# Equus caballus Alpha-synuclein (SNCA)

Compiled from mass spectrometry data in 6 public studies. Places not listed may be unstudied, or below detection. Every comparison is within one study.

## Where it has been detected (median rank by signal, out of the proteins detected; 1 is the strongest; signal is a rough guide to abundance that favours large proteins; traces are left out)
right ventricle — no. 690 of 4600 (1 study)
right atrium — no. 680 of 3900 (2 studies, 630 to 720)
left atrium — no. 680 of 3100 (3 studies, 650 to 800)
left ventricle — no. 740 of 3600 (2 studies, 650 to 830)
endometrium — no. 820 of 2000 (1 study)
deep digital flexor tendon — no. 1200 of 3900 (1 study)
dental pulp — no. 570 of 880 (1 study)
superficial digital flexor tendon — no. 1600 of 4600 (1 study)
common digital extensor tendon — no. 2100 of 3800 (1 study)

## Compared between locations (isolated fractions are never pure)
deep digital flexor tendon vs common digital extensor tendon, in Equus caballus: 2.4x higher (n=19)